# Mesocricetus auratus Snrnp200 U5 small nuclear ribonucleoprotein 200 kDa helicase [A0A1U7Q4L2]

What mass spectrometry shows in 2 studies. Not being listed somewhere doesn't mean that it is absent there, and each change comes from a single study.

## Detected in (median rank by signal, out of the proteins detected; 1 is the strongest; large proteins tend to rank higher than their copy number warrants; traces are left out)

BHK-21 cells: #66 of 7000 (1 study)
inferior colliculus: #1400 of 5000 (1 study)

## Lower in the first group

hamster BHK-21 fibroblast cells; 4 °C cold exposure vs 37 °C: 1.3-fold (n=4)